**TLN1, Talin-1 in Homo sapiens [Q9Y490] (entries 1 to 278 of 1673)**

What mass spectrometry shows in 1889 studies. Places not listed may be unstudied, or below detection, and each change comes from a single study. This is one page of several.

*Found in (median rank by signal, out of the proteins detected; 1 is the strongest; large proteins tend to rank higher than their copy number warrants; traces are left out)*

- OCI-Ly1 cells	rank 4 of 7900 (1 study)
- RC-K8 cells	rank 4 of 7800 (1 study)
- blood platelets	rank 2 of 2600 (4 studies, 1 to 10)
- platelets	rank 3 of 3100 (7 studies, 2 to 37)
- renal proximal tubular epithelial cells	rank 5 of 7500 (1 study)
- renal proximal tubular epithelial cells (Homo sapiens with BK polyomavirus)	rank 5 of 7500 (1 study)
- CHME3 cells	rank 4 of 3800 (1 study)
- THP-1 macrophages (Homo sapiens with Vaccinia virus)	rank 6 of 7200 (1 study)
- osteoblasts	rank 7 of 7100 (1 study)
- MRC-5 cells (Homo sapiens with Simian adenovirus Y25 with Severe acute respiratory syndrome coronavirus 2)	rank 7 of 5900 (1 study)
- CD34+ hematopoietic stem/progenitor cells	rank 8 of 7000 (1 study)
- endothelial cells	rank 7 of 4300 (1 study)
- OKF6/TERT1 cells	rank 7 of 4100 (1 study)
- internal thoracic artery endothelial cells	rank 6 of 3000 (1 study)
- tumor	rank 9 of 6200 (1 study)
- osteosarcoma cells	rank 10 of 7100 (1 study)
- pancreatic neuroendocrine neoplasm	rank 10 of 7000 (1 study)
- myospheres	rank 6 of 2500 (1 study)
- HFFF2 cells	rank 10 of 6700 (1 study)
- TIG-3 cells	rank 10 of 6700 (1 study)
- spleen	rank 7 of 3200 (1 study)
- CD4+CCR6+ T cells	rank 9 of 5000 (1 study)
- mesangial cells	rank 11 of 6800 (1 study)
- TEX cells	rank 11 of 6800 (1 study)
- kidney tubular epithelial cells	rank 15 of 9200 (1 study)
- testis	rank 12 of 5700 (1 study)
- AC16 cells (Homo sapiens with Severe acute respiratory syndrome coronavirus 2)	rank 11 of 4400 (1 study)
- giant cell tumor of bone cells	rank 14 of 7000 (1 study)
- KBM-7 cells	rank 15 of 7500 (1 study)
- glomerulus	rank 7 of 1600 (6 studies, 4 to 54)
- LM2 cells	rank 15 of 7400 (1 study)
- metastatic tumor	rank 8 of 2100 (1 study)
- HCA2 fibroblasts	rank 8 of 2000 (1 study)
- lymphoblastoid cells	rank 11 of 3600 (2 studies, 8 to 14)
- HFFF-TERT fibroblasts (Homo sapiens with Human betaherpesvirus 5)	rank 16 of 7000 (2 studies, 15 to 16)
- HFFF-TERT fibroblasts (Homo sapiens with Vaccinia virus)	rank 16 of 6900 (2 studies, 13 to 18)
- Tig120 fibroblasts	rank 11 of 3500 (1 study)
- SK-N-SH cells (Homo sapiens with Severe acute respiratory syndrome coronavirus 2)	rank 13 of 4600 (1 study)
- HFFF-TERT fibroblasts	rank 16 of 6900 (2 studies, 14 to 18)
- bone marrow stromal stem cells	rank 12 of 3700 (1 study)
- 1BR3-hTERT cells	rank 17 of 7400 (1 study)
- fibroblasts (Homo sapiens with Murine respirovirus)	rank 17 of 7300 (1 study)
- MDA-MB-231-LM2 cells	rank 15 of 5600 (1 study)
- pleura	rank 15 of 5500 (1 study)
- iris	rank 11 of 2800 (1 study)
- cerebral thrombus	rank 5 of 530 (1 study)
- T2 cells	rank 15 of 4700 (1 study)
- hepatic progenitor cells	rank 13 of 3400 (1 study)
- A549-hACE2 cells	rank 19 of 6700 (1 study)
- leukocytes	rank 7 of 880 (1 study)
- HFF cells infected with parasites (Toxoplasma gondii with Homo sapiens)	rank 15 of 4000 (1 study)
- NALM-6 cells	rank 22 of 8100 (1 study)
- A549-hACE2 cells (Homo sapiens with Severe acute respiratory syndrome coronavirus 2)	rank 20 of 6700 (1 study)
- hepatocyte-like cells	rank 14 of 3300 (1 study)
- WI-38 cells	rank 13 of 2500 (1 study)
- mammary epithelial and breast cancer cell lines	rank 17 of 4300 (1 study)
- GSC456 glioblastoma stem cells	rank 22 of 7000 (1 study)
- fibroblasts (Homo sapiens with Human betaherpesvirus 5)	rank 22 of 6900 (1 study)
- BJ-5ta cells	rank 22 of 6400 (1 study)
- synovial membrane	rank 23 of 7000 (1 study)
- meibomian gland carcinoma cells	rank 17 of 3800 (1 study)
- HFFF2 cells (Homo sapiens with Human betaherpesvirus 5)	rank 23 of 6800 (1 study)
- ovarian clear cell carcinoma cells	rank 22 of 6100 (1 study)
- JJN-3 cells	rank 26 of 8400 (1 study)
- iPSC-derived astrocytes (Homo sapiens with JC polyomavirus)	rank 25 of 7600 (1 study)
- UT-7 cells	rank 22 of 5900 (1 study)
- luminal progenitor cells	rank 22 of 5800 (1 study)
- THP-1 cells (Homo sapiens with Mycobacterium marinum)	rank 16 of 3100 (1 study)
- lentoid bodies	rank 28 of 8700 (1 study)
- bone marrow mesenchymal stem cells	rank 19 of 4000 (3 studies, 8 to 250)
- cervical squamous cell carcinoma cells	rank 24 of 6300 (1 study)
- HLE-B3 cells	rank 21 of 4600 (1 study)
- MDA-MB-468 cells	rank 24 of 5600 (5 studies, 9 to 130)
- pericytes (Homo sapiens with Human immunodeficiency virus 1 with Severe acute respiratory syndrome coronavirus 2)	rank 26 of 6500 (1 study)
- SKOV3-IP1 cells	rank 26 of 6300 (1 study)
- CD34+ bone marrow cells	rank 21 of 4100 (1 study)
- HK-2 cells (Homo sapiens with Severe acute respiratory syndrome coronavirus 2)	rank 22 of 4300 (1 study)
- mesenchymal stem cells	rank 24 of 4800 (4 studies, 12 to 520)
- BT-549 cells	rank 26 of 5900 (4 studies, 15 to 300)
- SNU-C5 cells (Homo sapiens with Escherichia coli)	rank 33 of 9100 (1 study)
- urothelial cells	rank 30 of 7500 (1 study)
- colon submucosa/wall	rank 19 of 3000 (1 study)
- acute myeloid leukemia cells	rank 23 of 4300 (1 study)
- pericytes	rank 29 of 6500 (1 study)
- kidney tubulointerstitium	rank 30 of 6800 (1 study)
- HFFF-TERT fibroblasts (Homo sapiens with human cytomegalovirus)	rank 28 of 5800 (1 study)
- pericytes (Homo sapiens with Severe acute respiratory syndrome coronavirus 2)	rank 30 of 6500 (1 study)
- Ewing sarcoma xenograft tumors (Homo sapiens with Mus musculus)	rank 28 of 5600 (1 study)
- podocytes	rank 20 of 2700 (2 studies, 9 to 30)
- MD55A3 cells	rank 34 of 7700 (1 study)
- urothelial cells (Homo sapiens with BK polyomavirus)	rank 34 of 7500 (1 study)
- SNU-C5 cells	rank 35 of 8000 (1 study)
- trophectoderm stem cells	rank 22 of 3000 (1 study)
- SNU-423 cells	rank 33 of 6600 (1 study)
- peripheral blood mononuclear cells	rank 32 of 5900 (5 studies, 2 to 98)
- BJ fibroblasts	rank 21 of 2500 (1 study)
- HFF-1 cells (Homo sapiens with Human betaherpesvirus 5)	rank 30 of 5100 (1 study)
- A549 cells (Homo sapiens with Simian adenovirus Y25 with Severe acute respiratory syndrome coronavirus 2)	rank 34 of 6400 (1 study)
- bladder cancer cell lines	rank 30 of 4900 (1 study)
- HCCLM3 cells	rank 33 of 5800 (1 study)
- RPE1 cells	rank 24 of 3000 (6 studies, 14 to 89)
- Hs 578T cells	rank 32 of 5600 (2 studies, 28 to 37)
- WPMY-1 cells	rank 24 of 3100 (1 study)
- NCI-H1568 cells	rank 37 of 7200 (1 study)
- Patu-T cells	rank 23 of 2800 (1 study)
- infrarenal aorta	rank 22 of 2300 (1 study)
- NCI-H929 cells	rank 42 of 8500 (1 study)
- MOLT-4 cells	rank 34 of 5600 (2 studies, 15 to 54)
- fibroblasts (Homo sapiens with human cytomegalovirus)	rank 38 of 6600 (1 study)
- dental pulp stem cells	rank 31 of 4400 (1 study)
- valve interstitial cells	rank 41 of 7600 (1 study)
- WM-266-4 cells	rank 24 of 2500 (1 study)
- skin-derived mast cells	rank 31 of 4100 (1 study)
- umbilical artery	rank 11 of 500 (1 study)
- peripheral blood leukemia cells	rank 37 of 5600 (3 studies, 22 to 53)
- HEL92.1.7 cells	rank 38 of 5800 (1 study)
- 1321N1 cells	rank 52 of 11000 (1 study)
- MEL202 R625G-DEG cells	rank 45 of 7900 (1 study)
- astrocytes (Homo sapiens with Severe acute respiratory syndrome coronavirus 2)	rank 38 of 5600 (1 study)
- memory T cells	rank 38 of 5500 (1 study)
- coronary artery smooth muscle cells	rank 31 of 3600 (2 studies, 26 to 36)
- urothelial tumoroids	rank 32 of 3800 (1 study)
- liver sinusoidal endothelial cells	rank 43 of 6800 (1 study)
- retinal pigment epithelium	rank 44 of 7100 (1 study)
- MRC-5 cells	rank 31 of 3500 (3 studies, 7 to 62)
- placenta barrier model	rank 44 of 7000 (1 study)
- SGBS preadipocytes	rank 27 of 2600 (1 study)
- iPSC-derived cardioids	rank 36 of 4600 (1 study)
- cardiac microtissue	rank 31 of 3300 (1 study)
- KG-1a cells	rank 42 of 6000 (1 study)
- SET-2 cells	rank 42 of 5900 (1 study)
- OCI-AML5 cells	rank 42 of 5900 (1 study)
- WM239A cells	rank 47 of 7200 (1 study)
- urothelial tumor cells	rank 34 of 3700 (1 study)
- induced regulatory T cells	rank 33 of 3500 (1 study)
- U1 cells (Homo sapiens with Human immunodeficiency virus 1)	rank 45 of 6400 (1 study)
- C-28/I2 cells	rank 35 of 3800 (1 study)
- iPSC-derived myoblasts	rank 43 of 5700 (1 study)
- cartilage chondrocytes	rank 32 of 3100 (1 study)
- THP-1 macrophages	rank 36 of 4000 (10 studies, middle half 19 to 210)
- foreskin fibroblasts	rank 32 of 3000 (3 studies, 13 to 44)
- KG-1 cells	rank 46 of 6000 (1 study)
- MCF7 and T47D cells	rank 51 of 7400 (1 study)
- PL-21 cells	rank 45 of 5700 (1 study)
- SKM-1 cells	rank 46 of 6000 (1 study)
- hepatic stellate cells	rank 48 of 6400 (1 study)
- NCM460 cells	rank 22 of 1300 (1 study)
- Mono-Mac-6 cells	rank 47 of 6000 (1 study)
- CD3+ T cells	rank 34 of 3100 (1 study)
- activated CD4+ T cells	rank 36 of 3400 (1 study)
- HFE145 cells	rank 30 of 2400 (1 study)
- SW1710 cells	rank 31 of 2500 (1 study)
- ML-2 cells	rank 47 of 5800 (1 study)
- A673 cells	rank 48 of 5900 (2 studies, 36 to 59)
- ME-1 cells	rank 47 of 5800 (1 study)
- SCC13 cells	rank 41 of 4400 (1 study)
- hTERT RPE-1 cells	rank 53 of 7100 (3 studies, 11 to 140)
- cancer-associated fibroblasts	rank 52 of 6700 (2 studies, 6 to 97)
- adrenal medulla	rank 31 of 2400 (1 study)
- KMS-34 cells	rank 43 of 4700 (1 study)
- dermal lymphatic endothelial cells	rank 43 of 4600 (1 study)
- glomeruli	rank 22 of 1200 (4 studies, 7 to 93)
- myoblasts (Homo sapiens with Zika virus)	rank 37 of 3300 (1 study)
- stem cell-derived cardiomyocyte aggregates	rank 41 of 4000 (1 study)
- A549 cells (Homo sapiens with Human adenovirus C serotype 5)	rank 49 of 5600 (1 study)
- myoblasts	rank 34 of 2700 (2 studies, 30 to 38)
- brain microvascular endothelial cells	rank 46 of 4900 (5 studies, 40 to 380)
- SD-1 cells	rank 50 of 5700 (1 study)
- MM6 cells	rank 51 of 5900 (1 study)
- A-498 cells	rank 48 of 5300 (2 studies, 16 to 81)
- bone marrow reticulocytes	rank 28 of 1700 (1 study)
- peripheral blood AML blasts	rank 50 of 5500 (1 study)
- uterosacral ligament	rank 20 of 870 (1 study)
- proximal tubular epithelial cells	rank 54 of 6400 (1 study)
- SK-OV-3 cells	rank 45 of 4400 (4 studies, 14 to 160)
- embryoid bodies	rank 58 of 7200 (1 study)
- low-grade serous ovarian carcinoma cell lines	rank 51 of 5500 (1 study)
- EOL-1 cells	rank 53 of 5900 (1 study)
- menstrual blood-derived mesenchymal stem cells	rank 25 of 1300 (1 study)
- adipocytes	rank 43 of 3700 (2 studies, 5 to 81)
- Huh7 cells (Homo sapiens with SARS coronavirus)	rank 57 of 6500 (1 study)
- astrocytes (Homo sapiens with Human immunodeficiency virus 1 with Severe acute respiratory syndrome coronavirus 2)	rank 53 of 5600 (1 study)
- UPMD2 cells	rank 40 of 3200 (1 study)
- cancer cell lines	rank 60 of 6900 (2 studies, 26 to 93)
- C1R cells	rank 34 of 2200 (1 study)
- lung tumor	rank 50 of 4700 (5 studies, 11 to 360)
- HUVEC-CS cells	rank 56 of 5900 (1 study)
- Hep3B2.1-7 cells	rank 59 of 6600 (1 study)
- ERα-CALUX cells	rank 50 of 4700 (1 study)
- PLB-985 cells	rank 56 of 5900 (1 study)
- D283 Med cells	rank 72 of 9600 (1 study)
- Hs68 cells	rank 25 of 1200 (1 study)
- placental villi	rank 42 of 3200 (1 study)
- skin fibroblasts	rank 46 of 3900 (10 studies, middle half 20 to 110)
- low-density neutrophils	rank 43 of 3200 (1 study)
- pancreatic β-like cell spheroids	rank 37 of 2400 (1 study)
- naive T cells	rank 56 of 5400 (1 study)
- ovarian carcinoma	rank 51 of 4400 (1 study)
- lymph node perfusate	rank 30 of 1500 (1 study)
- iPSC-derived retinal pigment epithelium	rank 68 of 7600 (1 study)
- nasal mucosa	rank 38 of 2400 (2 studies, 21 to 56)
- monocytes (Homo sapiens with Zika virus)	rank 42 of 2800 (1 study)
- SW480 and SW620 cells	rank 48 of 3700 (1 study)
- H4 cells	rank 57 of 5100 (1 study)
- RPTEC/TERT1 cells	rank 46 of 3300 (2 studies, 38 to 54)
- liver microtissues	rank 29 of 1300 (1 study)
- GAMG cells	rank 67 of 7000 (2 studies, 49 to 85)
- NCH82 cells	rank 41 of 2600 (1 study)
- coronary artery	rank 24 of 880 (1 study)
- Huh7 cells (Homo sapiens with MERS coronavirus)	rank 67 of 6900 (1 study)
- placental villi (Homo sapiens with Zika virus)	rank 46 of 3200 (1 study)
- OCI-AML2 cells	rank 59 of 5200 (2 studies, 36 to 82)
- paraganglioma	rank 48 of 3500 (1 study)
- colorectal tumor	rank 52 of 4000 (5 studies, 34 to 460)
- conventional CD4+ T cells	rank 45 of 3000 (1 study)
- breast cell lines	rank 40 of 2300 (1 study)
- regulatory T cells	rank 46 of 3100 (1 study)
- astrocytes	rank 53 of 4000 (3 studies, 28 to 190)
- UPMM2 cells	rank 46 of 3000 (1 study)
- Ewing sarcoma cells	rank 72 of 7300 (1 study)
- UPMM3 cells	rank 48 of 3200 (1 study)
- Burkitt lymphoma tumor	rank 60 of 4900 (1 study)
- NCI-H292 cells	rank 39 of 2000 (1 study)
- 92-1 cells	rank 47 of 2900 (1 study)
- HCC827 cells	rank 58 of 4500 (2 studies, 48 to 69)
- fibroblasts	rank 66 of 5700 (6 studies, 10 to 350)
- peripheral blood leukocytes	rank 56 of 4100 (1 study)
- MDA-MB-231 cells	rank 58 of 4100 (40 studies, middle half 29 to 230)
- LOUCY cells	rank 54 of 3600 (1 study)
- thymus	rank 50 of 3100 (1 study)
- SK-MEL-28 cells	rank 76 of 7000 (2 studies, 23 to 130)
- SW1990 cells	rank 76 of 7000 (1 study)
- U937 cells	rank 68 of 5400 (6 studies, 32 to 220)
- synovial fibroblasts	rank 43 of 2200 (3 studies, 16 to 180)
- HL-60 cells	rank 63 of 4600 (6 studies, 23 to 370)
- DKFZ-BT66 cells	rank 71 of 5700 (1 study)
- Caco-2 cells (Homo sapiens with Severe acute respiratory syndrome coronavirus 2)	rank 67 of 5100 (4 studies, 41 to 160)
- triple-negative breast cancer cells	rank 45 of 2300 (1 study)
- AsPC-1 cells	rank 60 of 4000 (3 studies, 56 to 100)
- stem cell-derived cerebral organoids	rank 71 of 5600 (1 study)
- HSB-2 cells	rank 55 of 3300 (1 study)
- occipital artery	rank 62 of 4200 (1 study)
- U2OS cells	rank 66 of 4800 (20 studies, middle half 22 to 240)
- CD4+ T cells	rank 50 of 2700 (5 studies, 10 to 1400)
- U251 cells	rank 72 of 5400 (3 studies, 40 to 340)
- neutrophils	rank 53 of 2900 (5 studies, 7 to 270)
- U-87 MG cells	rank 71 of 5200 (4 studies, 36 to 120)
- SIG-M5 cells	rank 76 of 5800 (1 study)
- differentiated neural progenitor cells	rank 77 of 5900 (1 study)
- 3D bone model	rank 58 of 3300 (1 study)
- CD8+ T cells	rank 46 of 2100 (5 studies, 20 to 250)
- mural thrombus	rank 42 of 1700 (1 study)
- brown adipocytes	rank 56 of 3100 (1 study)
- colon mucosa	rank 62 of 3700 (4 studies, 37 to 84)
- LS180 cells	rank 110 of 11000 (1 study)
- ovarian tumor	rank 88 of 7300 (3 studies, 32 to 420)
- left atrium	rank 76 of 5300 (1 study)
- kidney cortex	rank 59 of 3100 (3 studies, 22 to 200)
- SK-N-SH cells (Homo sapiens with Japanese encephalitis virus)	rank 60 of 3200 (1 study)
- midbrain organoids	rank 85 of 6300 (1 study)
- RS4;11 cells	rank 82 of 5800 (1 study)
- SK-N-SH cells (Homo sapiens with West Nile virus)	rank 61 of 3200 (1 study)
- pancreatic tumor	rank 77 of 5100 (4 studies, 29 to 92)
- dermis	rank 52 of 2300 (3 studies, 51 to 180)
- DKFZ-BT40 cells	rank 82 of 5600 (1 study)
- THP-1 cells (Homo sapiens with Semliki Forest virus)	rank 77 of 4900 (1 study)
- urinary bladder	rank 75 of 4600 (1 study)
- ECRF24 cells	rank 64 of 3300 (1 study)
- reticulocytes	rank 38 of 1200 (1 study)
- right atrium	rank 81 of 5200 (2 studies, 42 to 120)
- craniopharyngioma	rank 68 of 3600 (1 study)
- Kasumi-1 cells	rank 76 of 4500 (3 studies, 39 to 81)
- A549 cells (Homo sapiens with Severe acute respiratory syndrome coronavirus 2)	rank 74 of 4100 (4 studies, 33 to 290)
- OCI-AML3 cells	rank 76 of 4300 (3 studies, 25 to 420)
- bone marrow leukemic blasts	rank 54 of 2200 (1 study)
- NB4 cells	rank 82 of 4900 (2 studies, 45 to 120)
- endometrial stromal cells	rank 42 of 1300 (1 study)
- thrombus	rank 50 of 1800 (2 studies, 9 to 91)